Ciita MHC class II transactivator in Mus musculus

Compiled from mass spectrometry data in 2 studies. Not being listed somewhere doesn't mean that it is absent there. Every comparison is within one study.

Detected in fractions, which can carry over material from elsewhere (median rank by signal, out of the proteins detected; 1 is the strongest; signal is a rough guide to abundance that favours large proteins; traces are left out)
- striatum, synaptosomes — rank 2300 of 7800 (1 study)

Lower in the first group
- B cells purified from lymph nodes of adult C57BL/6 mice; anti-IgM (40 h) vs naive: quantified only in naive (n=3)
- B cells purified from lymph nodes of adult C57BL/6 mice; anti-IgM + anti-CD40 + IL-4 (40 h) vs naive: 2.1x (n=3)